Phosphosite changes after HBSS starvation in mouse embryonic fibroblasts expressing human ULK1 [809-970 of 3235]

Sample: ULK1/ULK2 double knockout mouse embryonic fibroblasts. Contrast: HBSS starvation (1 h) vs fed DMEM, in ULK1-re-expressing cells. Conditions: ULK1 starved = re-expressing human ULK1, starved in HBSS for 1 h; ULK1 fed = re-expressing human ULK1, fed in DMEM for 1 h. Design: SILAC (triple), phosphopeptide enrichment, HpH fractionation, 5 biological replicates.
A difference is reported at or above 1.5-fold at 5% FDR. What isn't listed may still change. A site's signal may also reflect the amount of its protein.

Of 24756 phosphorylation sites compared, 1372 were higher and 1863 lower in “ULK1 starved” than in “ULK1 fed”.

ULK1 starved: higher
gene,residue,protein_id,name,fold_change,same_direction_in
Map3k12,S533,Q60700,Mitogen-activated protein kinase kinase kinase 12,2.1-fold,3/3
Inf2,S1212,Q0GNC1,Inverted formin-2,2.1-fold,4/4
Kif15,S568,Q6P9L6,Kinesin-like protein KIF15,2.1-fold,5/5
Micall2,S659,Q3TN34,MICAL-like protein 2,2.1-fold,3/3
Cast,T479,P51125,Calpastatin,2.1-fold,5/5
Rrp1b,S287,Q91YK2,Ribosomal RNA processing protein 1 homolog B,2.1-fold,5/5
Usp14,S222,Q9JMA1,Ubiquitin carboxyl-terminal hydrolase 14,2.1-fold,5/5
Flna,S2128,Q8BTM8,Filamin-A,2.1-fold,5/5
Flna,S1459,Q8BTM8,Filamin-A,2.1-fold,5/5
Pik3ip1,S55,Q7TMJ8,Phosphoinositide-3-kinase-interacting protein 1,2.1-fold,5/5
Fasn,S207,P19096,Fatty acid synthase,2.1-fold,5/5
Dis3l2,S12,Q8CI75,DIS3-like exonuclease 2,2.1-fold,5/5
Prune2,S696,Q52KR3,Protein prune homolog 2,2.1-fold,3/3
Srrm2,S2347,Q8BTI8,Serine/arginine repetitive matrix protein 2,2.1-fold,5/5
Nes,S1481,Q6P5H2,Nestin,2-fold,5/5
Bag3,S360,Q9JLV1,BAG family molecular chaperone regulator 3,2-fold,5/5
Rfx7,S322,F8VPJ6,DNA-binding protein RFX7,2-fold,5/5
Lmod1,S550,Q8BVA4,Leiomodin-1,2-fold,5/5
Hhipl2,S159,Q9D2G9,HHIP-like protein 2,2-fold,4/4
Nes,S731,Q6P5H2,Nestin,2-fold,5/5
Lsg1,S258,Q3UM18,Large subunit GTPase 1 homolog,2-fold,5/5
Ablim1,S738,Q8K4G5,Actin-binding LIM protein 1,2-fold,5/5
Nup98,S1059,Q6PFD9,Nuclear pore complex protein Nup98-Nup96,2-fold,5/5
Pgam5,S79,Q8BX10,"Serine/threonine-protein phosphatase PGAM5, mitochondrial",2-fold,4/4
Ercc5,T444,P35689,DNA excision repair protein ERCC-5,2-fold,4/4
Map3k20,S733,Q9ESL4,Mitogen-activated protein kinase kinase kinase 20,2-fold,5/5
Nop53,S329,Q8BK35,Ribosome biogenesis protein NOP53,2-fold,5/5
Specc1,S436,Q5SXY1,Cytospin-B,2-fold,4/4
Uri1,S242,Q3TLD5,Unconventional prefoldin RPB5 interactor,2-fold,5/5
Glce,S73,Q9EPS3,D-glucuronyl C5-epimerase,2-fold,4/4
Ctnnd1,S920,P30999,Catenin delta-1,2-fold,5/5
Map1b,S1781,P14873,Microtubule-associated protein 1B,2-fold,5/5
Uckl1,T53,Q91YL3,Uridine-cytidine kinase-like 1,2-fold,5/5
Cad,T1833,B2RQC6,Multifunctional protein CAD,2-fold,5/5
Eef2k,S395,O08796,Eukaryotic elongation factor 2 kinase,2-fold,5/5
Map4,S785,P27546,Microtubule-associated protein 4,2-fold,5/5
Tp53bp1,S361,P70399,TP53-binding protein 1,2-fold,3/3
Senp3,T347,Q9EP97,Sentrin-specific protease 3,2-fold,5/5
Tbcb,S110,Q9D1E6,Tubulin-folding cofactor B,2-fold,5/5
Relch,S193,Q148V7,RAB11-binding protein RELCH,2-fold,5/5
Ik,S225,Q9Z1M8,Protein Red,2-fold,5/5
Arhgef2,S151,Q60875,Rho guanine nucleotide exchange factor 2,2-fold,5/5
Rbms2,S108,Q8VC70,"RNA-binding motif, single-stranded-interacting protein 2",2-fold,4/4
Sec16a,S554,E9QAT4,Protein transport protein Sec16A,2-fold,5/5
Rpl30,S10,P62889,Large ribosomal subunit protein eL30,2-fold,5/5
Madd,S817,Q80U28,MAP kinase-activating death domain protein,2-fold,3/3
Ndrg3,S338,Q9QYF9,Protein NDRG3,2-fold,4/4
Rbmxl1,S313,Q91VM5,"RNA binding motif protein, X-linked-like-1",2-fold,4/4
Zdhhc5,S398,Q8VDZ4,Palmitoyltransferase ZDHHC5,2-fold,5/5
Dnajc21,S15,E9Q8D0,DnaJ homolog subfamily C member 21,2-fold,4/4
Ank2,S3780,Q8C8R3,Ankyrin-2,2-fold,4/4
Kctd17,S198,E0CYQ0,Potassium channel tetramerisation domain containing 17,2-fold,5/5
Gprin3,S327,Q8BWS5,G protein-regulated inducer of neurite outgrowth 3,2-fold,5/5
Aftph,S680,Q80WT5,Aftiphilin,2-fold,5/5
Nav1,S1824,Q8CH77,Neuron navigator 1,2-fold,4/4
Chd3,S1651,B1AR17,Chromodomain helicase DNA binding protein 3,2-fold,5/5
Bsdc1,S371,Q80Y55,BSD domain-containing protein 1,2-fold,5/5
Nucks1,S54,Q80XU3,Nuclear ubiquitous casein and cyclin-dependent kinase substrate 1,2-fold,4/4
Zc3hc1,S358,Q80YV2,Zinc finger C3HC-type protein 1,2-fold,5/5
Chd3,S68,B1AR17,Chromodomain helicase DNA binding protein 3,2-fold,3/3
Camsap1,S572,A2AHC3,Calmodulin-regulated spectrin-associated protein 1,2-fold,5/5
Rgl3,S568,Q3UYI5,Ral guanine nucleotide dissociation stimulator-like 3,2-fold,5/5
Rab11b,T3,P46638,Ras-related protein Rab-11B,2-fold,5/5
Dst,S4378,Q91ZU6,Dystonin,2-fold,5/5
Ube4b,T61,Q9ES00,Ubiquitin conjugation factor E4 B,2-fold,5/5
Arhgef2,S142,Q60875,Rho guanine nucleotide exchange factor 2,2-fold,4/4
Dpysl2,T509,O08553,Dihydropyrimidinase-related protein 2,2-fold,5/5
Wdfy3,T818,Q6VNB8,WD repeat and FYVE domain-containing protein 3,2-fold,4/4
Slc9a1,S595,Q61165,Sodium/hydrogen exchanger 1,2-fold,3/3
Copa,S1193,Q8CIE6,Coatomer subunit alpha,2-fold,5/5
Sec23ip,S735,Q6NZC7,SEC23-interacting protein,2-fold,4/4
Trim41,S447,Q5NCC3,E3 ubiquitin-protein ligase TRIM41,2-fold,5/5
Patl1,S179,Q3TC46,Protein PAT1 homolog 1,2-fold,5/5
Mettl15,S358,Q9DCL4,12S rRNA N(4)-cytidine methyltransferase METTL15,2-fold,4/4
Lcp1,S257,Q61233,Plastin-2,2-fold,3/3
Atxn1l,S251,P0C7T6,Ataxin-1-like,2-fold,5/5
Bag3,T420,Q9JLV1,BAG family molecular chaperone regulator 3,2-fold,5/5
Slc1a5,S544,P51912,Neutral amino acid transporter B(0),2-fold,5/5
Cit,S528,P49025,Citron Rho-interacting kinase,2-fold,3/3
Cic,T753,Q924A2,Protein capicua homolog,2-fold,5/5
Cars1,S390,Q9ER72,"Cysteine--tRNA ligase, cytoplasmic",2-fold,5/5

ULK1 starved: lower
gene,residue,protein_id,protein_name,fold_change,same_direction_in
Pdcd11,S1468,Q6NS46,Protein RRP5 homolog,2.7-fold,5/5
Foxp2,S590,P58463,Forkhead box protein P2,2.7-fold,5/5
Eif4b,S425,Q8BGD9,Eukaryotic translation initiation factor 4B,2.7-fold,4/4
Pxdc1,S150,Q8JZU6,PX domain-containing protein 1,2.7-fold,5/5
Eomes,S117,O54839,Eomesodermin homolog,2.7-fold,3/3
Ssrp1,S672,Q08943,FACT complex subunit SSRP1,2.7-fold,2/2
Eif4b,T420,Q8BGD9,Eukaryotic translation initiation factor 4B,2.7-fold,5/5
Smarcc2,T322,Q6PDG5,SWI/SNF complex subunit SMARCC2,2.7-fold,5/5
Sash1,S1034,P59808,SAM and SH3 domain-containing protein 1,2.7-fold,4/4
Acly,S455,Q91V92,ATP-citrate synthase,2.7-fold,5/5
Fam171a2,S423,A2A699,Protein FAM171A2,2.7-fold,2/2
Tiam2,S751,Q6ZPF3,Rho guanine nucleotide exchange factor TIAM2,2.7-fold,3/3
Mdm2,S183,P23804,E3 ubiquitin-protein ligase Mdm2,2.7-fold,5/5
Tcof1,S88,O08784,Treacle protein,2.7-fold,3/3
Cdkl5,S407,Q3UTQ8,Cyclin-dependent kinase-like 5,2.7-fold,4/4
Nop2,S59,Q922K7,28S rRNA (cytosine-C(5))-methyltransferase,2.7-fold,5/5
Pbk,T9,Q9JJ78,Lymphokine-activated killer T-cell-originated protein kinase,2.7-fold,5/5
Pprc1,S800,Q6NZN1,Peroxisome proliferator-activated receptor gamma coactivator-related protein 1,2.7-fold,3/3
Arid5b,S1002,Q8BM75,AT-rich interactive domain-containing protein 5B,2.7-fold,5/5
Maz,S361,P56671,Myc-associated zinc finger protein,2.7-fold,4/4
Znf48,S229,Q3US17,Zinc finger protein 48,2.7-fold,2/2
Itsn1,S623,Q9Z0R4,Intersectin-1,2.7-fold,5/5
Arhgef6,S487,Q8K4I3,Rho guanine nucleotide exchange factor 6,2.7-fold,4/4
Phf11,S17,A6H5X4,PHD finger protein 11,2.7-fold,5/5
Gas2,S188,P11862,Growth arrest-specific protein 2,2.7-fold,4/4
Rubcn,S370,Q80U62,Run domain Beclin-1-interacting and cysteine-rich domain-containing protein,2.6-fold,4/4
Atad2,T807,Q8CDM1,ATPase family AAA domain-containing protein 2,2.6-fold,3/3
Nr1d1,S323,Q3UV55,Nuclear receptor subfamily 1 group D member 1,2.6-fold,3/3
Tcf7l1,S173,Q9Z1J1,Transcription factor 7-like 1,2.6-fold,2/2
Bcl9l,S956,Q67FY2,B-cell CLL/lymphoma 9-like protein,2.6-fold,3/3
Zc3h7b,T224,F8VPP8,Zinc finger CCCH type containing 7B,2.6-fold,5/5
Id4,S5,P41139,DNA-binding protein inhibitor ID-4,2.6-fold,3/3
Kmt2a,S2197,P55200,Histone-lysine N-methyltransferase 2A,2.6-fold,5/5
Larp4,S378,Q8BWW4,La-related protein 4,2.6-fold,5/5
Arid5b,S264,Q8BM75,AT-rich interactive domain-containing protein 5B,2.6-fold,4/4
Limch1,S379,Q3UH68,LIM and calponin homology domains-containing protein 1,2.6-fold,3/3
Rai14,T249,Q9EP71,Ankycorbin,2.6-fold,5/5
Rabl6,S377,Q5U3K5,Rab-like protein 6,2.6-fold,3/3
Foxk1,S243,P42128,Forkhead box protein K1,2.6-fold,5/5
E2f8,S416,Q58FA4,Transcription factor E2F8,2.6-fold,4/5
Mapre3,S176,Q6PER3,Microtubule-associated protein RP/EB family member 3,2.6-fold,2/2
Map3k3,S337,Q61084,Mitogen-activated protein kinase kinase kinase 3,2.6-fold,4/4
Slc38a9,S3,Q8BGD6,Neutral amino acid transporter 9,2.6-fold,4/4
Emsy,T171,Q8BMB0,BRCA2-interacting transcriptional repressor EMSY,2.6-fold,3/3
Rrp1,T319,P56183,Ribosomal RNA processing protein 1 homolog A,2.6-fold,3/3
Nufip1,S428,Q9QXX8,FMR1-interacting protein NUFIP1,2.6-fold,4/4
Eif4ebp1,T45,Q60876,Eukaryotic translation initiation factor 4E-binding protein 1,2.6-fold,5/5
Ncoa4,S559,Q5U4H9,Nuclear receptor coactivator 4,2.6-fold,2/2
Stmn1,S25,P54227,Stathmin,2.6-fold,5/5
Acin1,S710,Q9JIX8,Apoptotic chromatin condensation inducer in the nucleus,2.6-fold,5/5
Phldb2,S389,Q8K1N2,Pleckstrin homology-like domain family B member 2,2.6-fold,4/4
Znf521,S1179,Q6KAS7,Zinc finger protein 521,2.6-fold,5/5
Rpl26,S32,P61255,Large ribosomal subunit protein uL24,2.6-fold,5/5
Dlx2,S235,P40764,Homeobox protein DLX-2,2.6-fold,3/3
Mprip,T623,P97434,Myosin phosphatase Rho-interacting protein,2.6-fold,5/5
Ptpn13,S1738,Q64512,Tyrosine-protein phosphatase non-receptor type 13,2.6-fold,5/5
Usp37,S165,Q8C0R0,Ubiquitin carboxyl-terminal hydrolase 37,2.6-fold,5/5
Farp1,S340,F8VPU2,"FERM, ARHGEF and pleckstrin domain-containing protein 1",2.6-fold,5/5
Bag4,S179,Q8CI61,BAG family molecular chaperone regulator 4,2.6-fold,4/4
Ahnak,S5325,E9Q616,AHNAK nucleoprotein,2.6-fold,4/4
Lmo7,S654,E9PYF4,LIM domain only 7,2.6-fold,5/5
Eef2k,S365,O08796,Eukaryotic elongation factor 2 kinase,2.6-fold,5/5
Rnf168,S111,Q80XJ2,E3 ubiquitin-protein ligase RNF168,2.6-fold,5/5
Agfg1,S162,Q8K2K6,Arf-GAP domain and FG repeat-containing protein 1,2.6-fold,5/5
Mafb,S14,P54841,Transcription factor MafB,2.6-fold,3/3
Arhgap23,S1344,Q69ZH9,Rho GTPase-activating protein 23,2.6-fold,4/4
Hnrnpll,S8,Q921F4,Heterogeneous nuclear ribonucleoprotein L-like,2.6-fold,4/4
Mier1,S482,Q5UAK0,Mesoderm induction early response protein 1,2.6-fold,5/5
Znf609,S413,Q8BZ47,Zinc finger protein 609,2.6-fold,3/3
Ahnak,S136,E9Q616,AHNAK nucleoprotein,2.6-fold,5/5
Rab3il1,S180,Q8VDV3,Guanine nucleotide exchange factor for Rab-3A,2.6-fold,5/5
Tbx3,S432,P70324,T-box transcription factor TBX3,2.6-fold,4/4
Gmps,T318,Q3THK7,GMP synthase [glutamine-hydrolyzing],2.6-fold,5/5
Spp1,S283,P10923,Osteopontin,2.6-fold,5/5
Cdca8,T106,Q8BHX3,Borealin,2.6-fold,3/3
Fbxo42,S373,Q6PDJ6,F-box only protein 42,2.6-fold,4/4
E2f8,S71,Q58FA4,Transcription factor E2F8,2.6-fold,5/5
Raver1,T494,Q9CW46,Ribonucleoprotein PTB-binding 1,2.6-fold,3/3
Dennd2c,S261,Q6P9P8,DENN domain-containing protein 2C,2.6-fold,5/5
Nop2,S767,Q922K7,28S rRNA (cytosine-C(5))-methyltransferase,2.6-fold,4/5
Cx3cl1,S262,O35188,Fractalkine,2.6-fold,5/5